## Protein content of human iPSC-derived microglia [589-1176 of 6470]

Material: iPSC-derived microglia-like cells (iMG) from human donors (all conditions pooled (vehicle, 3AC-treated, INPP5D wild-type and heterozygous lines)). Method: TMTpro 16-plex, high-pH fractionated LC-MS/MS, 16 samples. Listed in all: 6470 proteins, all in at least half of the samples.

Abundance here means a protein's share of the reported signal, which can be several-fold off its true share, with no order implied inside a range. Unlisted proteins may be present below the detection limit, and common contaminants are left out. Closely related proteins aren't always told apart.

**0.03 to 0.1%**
ABCF1, ATP-binding cassette sub-family F member 1
ABR, Active breakpoint cluster region-related protein
ACAT1, Acetyl-CoA acetyltransferase, mitochondrial
ACO1, Cytoplasmic aconitate hydratase
ACOT9, Acyl-coenzyme A thioesterase 9, mitochondrial
ACSL4, Long-chain-fatty-acid--CoA ligase 4
ACSS2, Acetyl-coenzyme A synthetase, cytoplasmic
ACTR1A, Alpha-centractin
ADSL, Adenylosuccinate lyase
AFG3L2, Mitochondrial inner membrane m-AAA protease component AFG3L2
AIFM1, Apoptosis-inducing factor 1, mitochondrial
ALDH9A1, 4-trimethylaminobutyraldehyde dehydrogenase
ALOX5, Polyunsaturated fatty acid 5-lipoxygenase
ANKRD44, Serine/threonine-protein phosphatase 6 regulatory ankyrin repeat subunit B
ANP32A, Acidic leucine-rich nuclear phosphoprotein 32 family member A
AP2A2, AP-2 complex subunit alpha-2
API5, Apoptosis inhibitor 5
ARF3, ADP-ribosylation factor 3
ARHGAP1, Rho GTPase-activating protein 1
ARHGAP18, Rho GTPase-activating protein 18
ARHGAP4, Rho GTPase-activating protein 4
ARHGEF6, Rho guanine nucleotide exchange factor 6
ATAD3A, ATPase family AAA domain-containing protein 3A
ATP2A3, Sarcoplasmic/endoplasmic reticulum calcium ATPase 3
ATP2B1, Plasma membrane calcium-transporting ATPase 1
ATP6V0D1, V-type proton ATPase subunit
ATXN2L, Ataxin-2-like protein
BASP1, Brain acid soluble protein 1
BIN2, Bridging integrator 2
BIRC6, Dual E2 ubiquitin-conjugating enzyme/E3 ubiquitin-protein ligase BIRC6
BZW1, eIF5-mimic protein 2
C1QBP, Complement component 1 Q subcomponent-binding protein, mitochondrial
CALU, Calumenin
CAMK1, Calcium/calmodulin-dependent protein kinase type 1
CAPZA2, F-actin-capping protein subunit alpha-2
CAT, Catalase
CCAR2, Cell cycle and apoptosis regulator protein 2
CCDC88B, Coiled-coil domain-containing protein 88B
CD74, HLA class II histocompatibility antigen gamma chain
CDC37, Hsp90 co-chaperone Cdc37
CDK5RAP3, CDK5 regulatory subunit-associated protein 3
CDV3, Protein CDV3 homolog
CLIP1, CAP-Gly domain-containing linker protein 1
CLIP2, CAP-Gly domain-containing linker protein 2
CNN2, Calponin
CSDE1, Cold shock domain-containing protein E1
CTSB, Cathepsin B
CTSZ, Cathepsin Z
CUL3, Cullin-3
CYB5R3, NADH-cytochrome b5 reductase 3
DBI, Acyl-CoA-binding protein
DDOST, Dolichyl-diphosphooligosaccharide--protein glycosyltransferase 48 kDa subunit
DDX19A, ATP-dependent RNA helicase DDX19A
DEK, DEK oncogene (DNA binding), isoform CRA_b
DENND3, DENN domain-containing protein 3
DGKA, Diacylglycerol kinase alpha
DLAT, Dihydrolipoyllysine-residue acetyltransferase component of pyruvate dehydrogenase complex, mitochondrial
DLD, Dihydrolipoyl dehydrogenase, mitochondrial
DNAJC7, DnaJ homolog subfamily C member 7
DNMT1, DNA (cytosine-5)-methyltransferase 1
DOCK11, Dedicator of cytokinesis protein 11
DPP3, Dipeptidyl peptidase 3
DPP7, Dipeptidyl peptidase 2
DPP9, Dipeptidyl peptidase 9
DYNC1LI1, Cytoplasmic dynein 1 light intermediate chain 1
ECPAS, Proteasome adapter and scaffold protein ECM29
EHD4, EH domain-containing protein 4
EIF2S2, Eukaryotic translation initiation factor 2 subunit 2
EIF3G, Eukaryotic translation initiation factor 3 subunit G
EIF3I, Eukaryotic translation initiation factor 3 subunit I
ELMO2, Engulfment and cell motility protein 2
EML4, Echinoderm microtubule-associated protein-like 4
ERO1A, ERO1-like protein alpha
ESYT1, Extended synaptotagmin-1
ETFA, Electron transfer flavoprotein subunit alpha, mitochondrial
ETFB, Electron transfer flavoprotein subunit beta
EVL, Ena/VASP-like protein
EXOC2, Exocyst complex component 2
EXOC4, Exocyst complex component 4
FAH, Fumarylacetoacetase
FARSB, Phenylalanine--tRNA ligase beta subunit
FHOD1, FH1/FH2 domain-containing protein 1
FLOT1, Flotillin-1
FNBP1, Formin-binding protein 1
GAK, Cyclin-G-associated kinase
GAPVD1, GTPase-activating protein and VPS9 domain-containing protein 1
GATM, Glycine amidinotransferase, mitochondrial
GCLC, Glutamate--cysteine ligase catalytic subunit
GIT2, ARF GTPase-activating protein GIT2
GLB1, Beta-galactosidase
GMIP, GEM-interacting protein
GOT2, Aspartate aminotransferase, mitochondrial
GRB2, Growth factor receptor-bound protein 2
GRIPAP1, GRIP1-associated protein 1
GSS, Glutathione synthetase
GSTO1, Glutathione S-transferase omega-1
H1-0, Histone H1.0
H1-10, Histone H1.10
HCFC1, Host cell factor 1
HIP1, Huntingtin-interacting protein 1
HM13, Signal peptide peptidase
HNRNPAB, Heterogeneous nuclear ribonucleoprotein A/B
HNRNPF, Heterogeneous nuclear ribonucleoprotein F
HNRNPUL1, Heterogeneous nuclear ribonucleoprotein U-like protein 1
HSD17B12, Very-long-chain 3-oxoacyl-CoA reductase
HTATSF1, 17S U2 SnRNP complex component HTATSF1
HTT, Huntingtin
IDH3A, Isocitrate dehydrogenase [NAD] subunit alpha, mitochondrial
IL16, Pro-interleukin-16
IMPDH2, Inosine-5'-monophosphate dehydrogenase 2
ITGA4, Integrin alpha-4
ITGAL, Integrin alpha-L
ITSN2, Intersectin-2
KARS1, Lysine--tRNA ligase
LAMP1, Lysosome-associated membrane glycoprotein 1
LPXN, Leupaxin
LRBA, Lipopolysaccharide-responsive and beige-like anchor protein
LUC7L2, Putative RNA-binding protein Luc7-like 2
MARCKS, Myristoylated alanine-rich C-kinase substrate
MAT2B, Methionine adenosyltransferase 2 subunit beta
ME2, NAD-dependent malic enzyme, mitochondrial
MIA3, Transport and Golgi organization protein 1 homolog
MKI67, Proliferation marker protein Ki-67
MLLT4, Afadin
MRE11, Double-strand break repair protein MRE11
MTDH, Protein LYRIC
MTHFD1L, Monofunctional C1-tetrahydrofolate synthase, mitochondrial
MTR, Methionine synthase
MYDGF, Myeloid-derived growth factor
MYO1C, Unconventional myosin-Ic
MYO1D, Unconventional myosin-Id
NAA15, N-alpha-acetyltransferase 15, NatA auxiliary subunit
NAGK, N-acetyl-D-glucosamine kinase
NAMPT, Nicotinamide phosphoribosyltransferase
NANS, N-acetylneuraminate-9-phosphate synthase
NASP, Nuclear autoantigenic sperm protein
NDUFS1, NADH-ubiquinone oxidoreductase 75 kDa subunit, mitochondrial
NHERF1, Na(+)/H(+) exchange regulatory cofactor NHE-RF1
NLRC4, NLR family CARD domain-containing protein 4
NOP56, Nucleolar protein 56
NSFL1C, NSFL1 cofactor p47
NSUN2, RNA cytosine C(5)-methyltransferase NSUN2
NUDT5, ADP-sugar pyrophosphatase
NUP133, Nuclear pore complex protein Nup133
OLA1, Obg-like ATPase 1
OPA1, Dynamin-like GTPase OPA1, mitochondrial
PARP14, Protein mono-ADP-ribosyltransferase PARP14
PC, Pyruvate carboxylase, mitochondrial
PDHA1, Pyruvate dehydrogenase E1 component subunit alpha, somatic form, mitochondrial
PDS5A, Sister chromatid cohesion protein PDS5 homolog A
PDS5B, Sister chromatid cohesion protein PDS5 homolog B
PDXK, Pyridoxal kinase
PEPD, Xaa-Pro dipeptidase
PFKL, ATP-dependent 6-phosphofructokinase, liver type
PI4KA, Phosphatidylinositol 4-kinase alpha
PLBD1, Phospholipase B-like 1
PNN, Pinin
PPID, Peptidyl-prolyl cis-trans isomerase D
PPIF, Peptidyl-prolyl cis-trans isomerase F, mitochondrial
PRKCA, Protein kinase C alpha type
PRMT1, Protein arginine N-methyltransferase 1
PRPF6, Pre-mRNA-processing factor 6
PSMA5, Proteasome subunit alpha type-5
PSMD13, 26S proteasome non-ATPase regulatory subunit 13
PSME2, Proteasome activator complex subunit 2
PTGES2, Prostaglandin E synthase 2
PTGES3, Prostaglandin E synthase 3
PTPN12, Tyrosine-protein phosphatase non-receptor type 12
PUF60, Poly(U)-binding-splicing factor PUF60
PYCARD, Apoptosis-associated speck-like protein containing a CARD
RAB32, Ras-related protein Rab-32
RAC1, Ras-related C3 botulinum toxin substrate 1
RAN, GTP-binding nuclear protein Ran
RANGAP1, Ran GTPase-activating protein 1
RAP1GDS1, Rap1 GTPase-GDP dissociation stimulator 1
RBM14, RNA-binding protein 14
ROCK1, Rho-associated protein kinase 1
RPA1, Replication protein A 70 kDa DNA-binding subunit
RPL13A, Large ribosomal subunit protein uL13
RPL23, Large ribosomal subunit protein uL14
RPL23A, 60S ribosomal protein L23a
RPL30, Large ribosomal subunit protein eL30
RPL32, 60S ribosomal protein L32
RPL34, Large ribosomal subunit protein eL34
RPL35A, Large ribosomal subunit protein eL33
RPL6, Large ribosomal subunit protein eL6
RPLP2, Large ribosomal subunit protein P2
RPN2, Dolichyl-diphosphooligosaccharide--protein glycosyltransferase subunit 2
RPS12, Small ribosomal subunit protein eS12
RPS15A, Small ribosomal subunit protein uS8
RPS6KA1, Ribosomal protein S6 kinase alpha-1
RPS7, Small ribosomal subunit protein eS7
RSU1, Ras suppressor protein 1
S100A8, Protein S100-A8
SARS, Seryl-tRNA synthetase 1
SART3, Spliceosome associated factor 3, U4/U6 recycling protein
SCPEP1, Retinoid-inducible serine carboxypeptidase
SEC16A, Protein transport protein Sec16A
SEC23A, Protein transport protein SEC23
SEC24C, Protein transport protein Sec24C
SEPTIN2, Septin-2
SEPTIN6, Septin-6
SFPQ, Splicing factor, proline- and glutamine-rich
SH3BGRL, Adapter SH3BGRL
SHMT2, Serine hydroxymethyltransferase, mitochondrial
SKP1, S-phase kinase-associated protein 1
SLK, STE20-like serine/threonine-protein kinase
SMARCC2, SWI/SNF complex subunit SMARCC2
SMC2, Structural maintenance of chromosomes protein 2
SNRPD2, Small nuclear ribonucleoprotein Sm D2
SOD2, Superoxide dismutase [Mn], mitochondrial
SRRM2, Serine/arginine repetitive matrix protein 2
SRRT, Serrate RNA effector molecule homolog
SRSF3, Serine/arginine-rich splicing factor 3
ST13, Hsc70-interacting protein
STAT1, Signal transducer and activator of transcription 1-alpha/beta
STRAP, Serine-threonine kinase receptor-associated protein
STXBP2, Syntaxin-binding protein 2
STXBP3, Syntaxin-binding protein 3
SUB1, Activated RNA polymerase II transcriptional coactivator p15
SUPT5H, Transcription elongation factor SPT5
SYMPK, Symplekin
TMPO, Lamina-associated polypeptide 2, isoform alpha
TMX3, Protein disulfide-isomerase TMX3
TOR1AIP1, Torsin-1A-interacting protein 1
TRIM25, E3 ubiquitin/ISG15 ligase TRIM25
TRIP12, E3 ubiquitin-protein ligase TRIP12
TUBA1A, Tubulin alpha-1A chain
TUBB, Tubulin beta chain
TXN, Thioredoxin
TXNRD1, Thioredoxin reductase 1, cytoplasmic
UPF1, Regulator of nonsense transcripts 1
USP14, Ubiquitin carboxyl-terminal hydrolase 14
USP47, Ubiquitin carboxyl-terminal hydrolase 47
USP7, Ubiquitin carboxyl-terminal hydrolase 7
UTRN, Utrophin
VPS18, Vacuolar protein sorting-associated protein 18 homolog
VPS39, Vam6/Vps39-like protein
VPS4B, Vacuolar protein sorting-associated protein 4B
WARS1, Tryptophan--tRNA ligase, cytoplasmic
WASF2, Actin-binding protein WASF2
WASHC4, WASH complex subunit 4
XPNPEP1, Xaa-Pro aminopeptidase 1
XRN2, 5'-3' exoribonuclease 2
YWHAB, 14-3-3 protein beta/alpha
YWHAG, 14-3-3 protein gamma
YWHAQ, 14-3-3 protein theta

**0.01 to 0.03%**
ABCE1, ATP-binding cassette sub-family E member 1
ABHD12, Lysophosphatidylserine lipase ABHD12
ABI3, ABI gene family member 3
ACACA, Acetyl-CoA carboxylase 1
ACAD9, Complex I assembly factor ACAD9, mitochondrial
ACAP2, Arf-GAP with coiled-coil, ANK repeat and PH domain-containing protein 2
ACOT2, Acyl-coenzyme A thioesterase 2, mitochondrial
ACSF2, Medium-chain acyl-CoA ligase ACSF2, mitochondrial
ACSL3, Fatty acid CoA ligase Acsl3
ADAP2, Arf-GAP with dual PH domain-containing protein 2
AGL, Glycogen debranching enzyme
AGPS, Alkyldihydroxyacetonephosphate synthase, peroxisomal
AKAP13, A-kinase anchor protein 13
AKR7A2, Aflatoxin B1 aldehyde reductase member 2
ALDH16A1, Aldehyde dehydrogenase family 16 member A1
ALYREF, THO complex subunit 4
AMPD2, AMP deaminase 2
ANKFY1, Rabankyrin-5
ANP32B, Acidic leucine-rich nuclear phosphoprotein 32 family member B
ANPEP, Aminopeptidase N
ANXA7, Annexin A7
AP1M1, AP-1 complex subunit mu-1
APEX1, DNA repair nuclease/redox regulator APEX1
APPL1, DCC-interacting protein 13-alpha
ARFGEF2, Brefeldin A-inhibited guanine nucleotide-exchange protein 2
ARHGAP17, Rho GTPase-activating protein 17
ARHGAP9, Rho GTPase-activating protein 9
ARHGEF2, Rho guanine nucleotide exchange factor 2
ARRB2, Beta-arrestin-2
ATL3, Atlastin-3
ATP1B3, Sodium/potassium-transporting ATPase subunit beta-3
ATP5ME, ATP synthase F(0) complex subunit e, mitochondrial
ATP5PB, ATP synthase peripheral stalk subunit b, mitochondrial
ATP6V0A1, V-type proton ATPase 116 kDa subunit a 1
ATP6V1D, V-type proton ATPase subunit D
ATP6V1H, V-type proton ATPase subunit H
BAIAP2, BAR/IMD domain-containing adapter protein 2
BAZ1B, Tyrosine-protein kinase BAZ1B
BCLAF1, Bcl-2-associated transcription factor 1
BICD2, Protein bicaudal D homolog 2
BOD1L1, Biorientation of chromosomes in cell division protein 1-like 1
BTK, Tyrosine-protein kinase BTK
C16orf62, VPS35 endosomal protein sorting factor-like
C21orf33, Glutamine amidotransferase-like class 1 domain-containing protein 3B, mitochondrial
CARD9, Caspase recruitment domain-containing protein 9
CBX3, Chromobox protein homolog 3
CCDC47, PAT complex subunit CCDC47
CD2AP, CD2-associated protein
CD9, CD9 antigen
CDC5L, Cell division cycle 5-like protein
CDK11B, Cyclin-dependent kinase 11B
CHORDC1, Cysteine and histidine-rich domain-containing protein 1
CLASP2, CLIP-associating protein 2
COMT, Catechol O-methyltransferase
COX4I1, Cytochrome c oxidase subunit 4 isoform 1, mitochondrial
COX6B1, Cytochrome c oxidase subunit 6B1
CPNE1, Copine-1
CPNE3, Copine-3
CPT2, Carnitine O-palmitoyltransferase 2, mitochondrial
CPVL, Probable serine carboxypeptidase CPVL
CSRP1, Cysteine and glycine-rich protein 1
CSTB, Cystatin-B
CTNNA1, Catenin alpha-1
CTPS1, CTP synthase 1
CTSA, Lysosomal protective protein
CTSH, Pro-cathepsin H
CUL4B, Cullin-4B
CYB5R1, NADH-cytochrome b5 reductase 1
CYP2S1, Cytochrome P450 2S1
DDX1, ATP-dependent RNA helicase DDX1
DDX18, ATP-dependent RNA helicase DDX18
DDX23, Probable ATP-dependent RNA helicase DDX23
DDX6, Probable ATP-dependent RNA helicase DDX6
DIAPH2, Diaphanous homolog 2 (Drosophila), isoform CRA_c
DIP2B, Disco-interacting protein 2 homolog B
DNAJC3, DnaJ homolog subfamily C member 3
DNAJC8, DnaJ homolog subfamily C member 8
DOCK5, Dedicator of cytokinesis protein 5
DPYD, Dihydropyrimidine dehydrogenase [NADP(+)]
EEF1B2, Elongation factor 1-beta
EIF2S1, Eukaryotic translation initiation factor 2 subunit 1
EIF2S3, Eukaryotic translation initiation factor 2 subunit 3
EIF3C, Eukaryotic translation initiation factor 3 subunit C
EIF3F, Eukaryotic translation initiation factor 3 subunit F
EIF3H, Eukaryotic translation initiation factor 3 subunit H
EIF5, Eukaryotic translation initiation factor 5
ENG, Endoglin
EPS15L1, Epidermal growth factor receptor substrate 15-like 1
ERAP1, Endoplasmic reticulum aminopeptidase 1
ERLIN2, Erlin-2
ETHE1, Persulfide dioxygenase ETHE1, mitochondrial
EXOSC10, Exosome complex component 10
FDPS, Farnesyl pyrophosphate synthase
FUCA2, Plasma alpha-L-fucosidase
FYB1, FYN-binding protein 1
GALNT2, Polypeptide N-acetylgalactosaminyltransferase 2
GBE1, 1,4-alpha-glucan-branching enzyme
GDI1, Rab GDP dissociation inhibitor alpha
GFM1, Elongation factor G, mitochondrial
GFPT1, Glutamine--fructose-6-phosphate aminotransferase [isomerizing] 1
GGCT, Gamma-glutamylcyclotransferase
GIMAP4, GTPase IMAP family member 4
GIMAP8, GTPase IMAP family member 8
GLA, Alpha-galactosidase
GLRX, Glutaredoxin-1
GLS, Glutaminase kidney isoform, mitochondrial
GM2A, Ganglioside GM2 activator
GMFG, Glia maturation factor gamma
GMPS, GMP synthase [glutamine-hydrolyzing]
GNAS, Guanine nucleotide-binding protein G(s) subunit alpha isoforms short
GOLGA3, Golgin subfamily A member 3
GRK2, Beta-adrenergic receptor kinase 1
H2AZ2, Histone H2A.V
HARS1, Histidine--tRNA ligase, cytoplasmic
HDAC2, Histone deacetylase 2
HECTD1, E3 ubiquitin-protein ligase HECTD1
HLA-DPB1, HLA class II histocompatibility antigen, DP beta 1 chain
HLA-DRA, HLA class II histocompatibility antigen, DR alpha chain
HLA-DRB1, HLA class II histocompatibility antigen, DRB1 beta chain
HMGCL, Hydroxymethylglutaryl-CoA lyase, mitochondrial
HMGN1, Non-histone chromosomal protein HMG-14
HMOX2, Heme oxygenase 2
HNRNPH3, Heterogeneous nuclear ribonucleoprotein H3
HPCAL1, Hippocalcin-like protein 1
HSDL2, Hydroxysteroid dehydrogenase-like protein 2
IDE, Insulin-degrading enzyme
IDH3B, Isocitrate dehydrogenase [NAD] subunit beta, mitochondrial
IL18, Interleukin-18
IPO9, Importin-9
IST1, IST1 homolog
KCNAB2, Voltage-gated potassium channel subunit beta-2
LAMTOR2, Ragulator complex protein LAMTOR2
LARP1, La-related protein 1
LMAN1, Protein ERGIC-53
LMAN2, Vesicular integral-membrane protein VIP36
LMO7, LIM domain only protein 7
LNPEP, Leucyl-cystinyl aminopeptidase
LONP1, Lon protease homolog, mitochondrial
LRMP, Lymphoid-restricted membrane protein
LSS, Lanosterol synthase
MAGED2, Melanoma-associated antigen D2
MANF, Mesencephalic astrocyte-derived neurotrophic factor
MAP1S, Microtubule-associated protein 1S
MAP2K1, Dual specificity mitogen-activated protein kinase kinase 1
MARK2, Non-specific serine/threonine protein kinase
MARS1, Methionine--tRNA ligase, cytoplasmic
MCCC1, Methylcrotonoyl-CoA carboxylase subunit alpha, mitochondrial
MCM5, DNA replication licensing factor MCM5
MCM6, DNA replication licensing factor MCM6
MLEC, Malectin
MRPS22, Small ribosomal subunit protein mS22
MTOR, Serine/threonine-protein kinase mTOR
MTREX, Exosome RNA helicase MTR4
MX1, Interferon-induced GTP-binding protein Mx1
NAP1L1, Nucleosome assembly protein 1-like 1
NCEH1, Arylacetamide deacetylase-like 1
NDUFA4, Cytochrome c oxidase subunit NDUFA4
NDUFS2, NADH dehydrogenase [ubiquinone] iron-sulfur protein 2, mitochondrial
NDUFV2, NADH dehydrogenase [ubiquinone] flavoprotein 2, mitochondrial
NEK9, Serine/threonine-protein kinase Nek9
NFATC2, Nuclear factor of activated T-cells, cytoplasmic 2
NIBAN1, Protein Niban 1
NIPBL, Nipped-B-like protein
NIT2, Omega-amidase NIT2
NMI, N-myc-interactor
NOP58, Nucleolar protein 58
NUCB1, Nucleobindin-1
NUDC, Nuclear migration protein nudC
NUP155, Nuclear pore complex protein Nup155
NUP205, Nuclear pore complex protein Nup205
OPLAH, 5-oxoprolinase
OSBPL8, Oxysterol-binding protein-related protein 8
OSTF1, Osteoclast-stimulating factor 1
OTUB1, Ubiquitin thioesterase
PABPC4, Polyadenylate-binding protein 4
PACS1, Phosphofurin acidic cluster sorting protein 1
PAICS, Bifunctional phosphoribosylaminoimidazole carboxylase/phosphoribosylaminoimidazole succinocarboxamide synthetase
PAPOLA, Poly(A) polymerase alpha
PCK2, Phosphoenolpyruvate carboxykinase [GTP], mitochondrial
PCNA, Proliferating cell nuclear antigen
PCYOX1, Prenylcysteine oxidase 1
PDHB, Pyruvate dehydrogenase E1 component subunit beta, mitochondrial
PEA15, Astrocytic phosphoprotein PEA-15
PECAM1, Platelet endothelial cell adhesion molecule
PFAS, Phosphoribosylformylglycinamidine synthase
PFKFB2, 6-phosphofructo-2-kinase/fructose-2,6-bisphosphatase 2
PGRMC1, Membrane-associated progesterone receptor component 1
PIP4K2A, Phosphatidylinositol 5-phosphate 4-kinase type-2 alpha
PITRM1, Presequence protease, mitochondrial
PKN1, Serine/threonine-protein kinase N1
PLAA, Phospholipase A-2-activating protein
PLEK, Pleckstrin
PLEKHO2, Pleckstrin homology domain-containing family O member 2
PLPBP, Pyridoxal phosphate homeostasis protein
PMM2, Phosphomannomutase 2
PNP, Purine nucleoside phosphorylase
POLR2B, DNA-directed RNA polymerase subunit beta
PPIP5K2, Inositol hexakisphosphate and diphosphoinositol-pentakisphosphate kinase 2
PPM1G, Protein phosphatase 1G
PPP1R12A, Protein phosphatase 1 regulatory subunit 12A
PPP1R18, Phostensin
PPP1R7, Protein phosphatase 1 regulatory subunit 7
PPP2CB, Serine/threonine-protein phosphatase 2A catalytic subunit beta isoform
PPP5C, Serine/threonine-protein phosphatase
PRKACA, cAMP-dependent protein kinase catalytic subunit alpha
PRKAR2A, cAMP-dependent protein kinase type II-alpha regulatory subunit
PRMT5, Protein arginine N-methyltransferase 5
PRPF19, Pre-mRNA-processing factor 19
PRPF40A, Pre-mRNA-processing factor 40 homolog A
PRRC2C, Protein PRRC2C
PSMA4, Proteasome subunit alpha type-4
PSMA7, Proteasome subunit alpha type-7
PSMB1, Proteasome subunit beta type-1
PSMB4, Proteasome subunit beta type-4
PSMB7, Proteasome subunit beta type-7
PSMC4, 26S proteasome regulatory subunit 6B
PSMC6, 26S proteasome regulatory subunit 10B
PSMD11, 26S proteasome non-ATPase regulatory subunit 11
PSMD12, 26S proteasome non-ATPase regulatory subunit 12
PSMD4, 26S proteasome non-ATPase regulatory subunit 4
PSMD6, 26S proteasome non-ATPase regulatory subunit 6
PSMD8, 26S proteasome non-ATPase regulatory subunit 8
PSMD9, 26S proteasome non-ATPase regulatory subunit 9
PSME3, Proteasome activator complex subunit 3
PSTPIP2, Proline-serine-threonine phosphatase-interacting protein 2
PTGS1, Prostaglandin G/H synthase 1
PTMS, Parathymosin
PTPN1, Tyrosine-protein phosphatase non-receptor type 1
PTPN11, Tyrosine-protein phosphatase non-receptor type 11
PTPRJ, Receptor-type tyrosine-protein phosphatase eta
RAB11A, Ras-related protein Rab-11A
RAB3GAP1, Rab3 GTPase-activating protein catalytic subunit
RAB3GAP2, Rab3 GTPase-activating protein non-catalytic subunit
RABGAP1, Rab GTPase-activating protein 1
RABGGTA, Geranylgeranyl transferase type-2 subunit alpha
RAD23B, UV excision repair protein RAD23 homolog B
RBBP4, Histone-binding protein RBBP4
RBM26, RNA-binding protein 26
RBM39, RNA-binding protein 39
RCSD1, CapZ-interacting protein
REEP5, Receptor expression-enhancing protein 5
RHOA, Transforming protein RhoA
RO60, RNA-binding protein RO60
RP2, Protein XRP2
RPL10, Large ribosomal subunit protein uL16
RPL11, 60S ribosomal protein L11
RPL14, Large ribosomal subunit protein eL14
RPL17, 60S ribosomal protein L17
RPL18, 60S ribosomal protein L18
RPL18A, Large ribosomal subunit protein eL20
RPL21, Large ribosomal subunit protein eL21
RPL28, 60S ribosomal protein L28
RPL31, Large ribosomal subunit protein eL31
RPL8, 60S ribosomal protein L8
RPS18, Small ribosomal subunit protein uS13
RPS23, Small ribosomal subunit protein uS12
RPS5, 40S ribosomal protein S5
RSL1D1, Ribosomal L1 domain-containing protein 1
RTRAF, RNA transcription, translation and transport factor protein
RUFY1, RUN and FYVE domain-containing protein 1
RUVBL1, RuvB-like 1
RUVBL2, RuvB-like 2
S100A10, Protein S100-A10
S100A6, Protein S100-A6
S100A9, Protein S100-A9
SAE1, SUMO-activating enzyme subunit 1
SART1, U4/U6.U5 tri-snRNP-associated protein 1
SDHB, Succinate dehydrogenase [ubiquinone] iron-sulfur subunit, mitochondrial
SEC22B, Vesicle-trafficking protein SEC22b
SEC23B, Protein transport protein Sec23B
SEC23IP, SEC23-interacting protein
SEC63, Translocation protein SEC63 homolog
SERPINB6, Serpin B6
SERPINH1, Serpin H1
SF1, Splicing factor 1
SH3GLB2, Endophilin-B2
SIPA1, Signal-induced proliferation-associated protein 1
SIRPA, Tyrosine-protein phosphatase non-receptor type substrate 1
SKAP2, Src kinase-associated phosphoprotein 2
SKIC3, Superkiller complex protein 3
SLC25A12, Electrogenic aspartate/glutamate antiporter SLC25A12, mitochondrial
SMARCA4, SWI/SNF-related matrix-associated actin-dependent regulator of chromatin subfamily A member 4
SMCHD1, Structural maintenance of chromosomes flexible hinge domain-containing protein 1
SNCA, Alpha-synuclein
SNRNP70, U1 small nuclear ribonucleoprotein 70 kDa
SNRPA, U1 small nuclear ribonucleoprotein A
SNRPD3, Small nuclear ribonucleoprotein Sm D3
SNW1, SNW domain-containing protein 1
SNX1, Sorting nexin-1
SNX3, Sorting nexin-3
SPAG9, C-Jun-amino-terminal kinase-interacting protein 4
SPECC1, Cytospin-B
SRP54, Signal recognition particle subunit SRP54
SRP68, Signal recognition particle subunit SRP68
SRP72, Signal recognition particle subunit SRP72
SRPRA, Signal recognition particle receptor subunit alpha
SRSF9, Serine/arginine-rich splicing factor 9
SSBP1, Single-stranded DNA-binding protein, mitochondrial
SSR1, Translocon-associated protein subunit alpha
SSRP1, FACT complex subunit SSRP1
STAG2, Cohesin subunit SA-2
SUCLG1, Succinate--CoA ligase [ADP/GDP-forming] subunit alpha, mitochondrial
SUGT1, Protein SGT1 homolog
TACC1, Transforming acidic coiled-coil-containing protein 1
TAOK3, Serine/threonine-protein kinase TAO3
TBC1D15, TBC1 domain family member 15
TBC1D4, TBC1 domain family member 4
TBC1D5, TBC1 domain family member 5
TBC1D9B, TBC1 domain family member 9B
TCEA1, Transcription elongation factor A protein 1
TES, Testin
TFRC, Transferrin receptor protein 1
TGFB1, Transforming growth factor beta-1 proprotein
THOC1, THO complex subunit 1
THOP1, Thimet oligopeptidase 1
TOMM70, Mitochondrial import receptor subunit TOM70
TOP2A, DNA topoisomerase 2-alpha
TPD52L2, Tumor protein D54
TPMT, Thiopurine S-methyltransferase
TPP1, Tripeptidyl-peptidase 1
TRAPPC9, Trafficking protein particle complex subunit 9
TSFM, Elongation factor Ts, mitochondrial
TYMP, Thymidine phosphorylase
UBA2, SUMO-activating enzyme subunit 2
UBE2N, Ubiquitin-conjugating enzyme E2 N
UBE2V1, Ubiquitin-conjugating enzyme E2 variant 1
UNC45A, Protein unc-45 homolog A
UQCRFS1, Cytochrome b-c1 complex subunit Rieske, mitochondrial
USP24, Ubiquitin carboxyl-terminal hydrolase 24
USP39, Ubiquitin carboxyl-terminal hydrolase 39
VPS11, Vacuolar protein sorting-associated protein 11 homolog
VPS26A, Vacuolar protein sorting-associated protein 26A
WASHC2C, WASH complex subunit 2C
WASHC5, WASH complex subunit 5
WDR44, WD repeat-containing protein 44
WNK1, Serine/threonine-protein kinase WNK1
XPO7, Exportin-7
XPOT, Exportin-T
YLPM1, YLP motif-containing protein 1
ZC3HAV1, Zinc finger CCCH-type antiviral protein 1
ZZEF1, Zinc finger ZZ-type and EF-hand domain-containing protein 1